## Glycine max LOC100809292 (isoleucine--tRNA ligase)

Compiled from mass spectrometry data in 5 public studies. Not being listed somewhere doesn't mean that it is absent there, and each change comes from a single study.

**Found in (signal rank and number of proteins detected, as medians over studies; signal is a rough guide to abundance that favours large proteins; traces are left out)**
• root — rank 850 of 5500 (1 study)
• seed — rank 1100 of 3500 (1 study)
• radicle — rank 1000 of 3100 (1 study)
• miso (microbial community with Glycine max) — rank 650 of 1200 (1 study)
• leaf — rank 2200 of 7200 (1 study)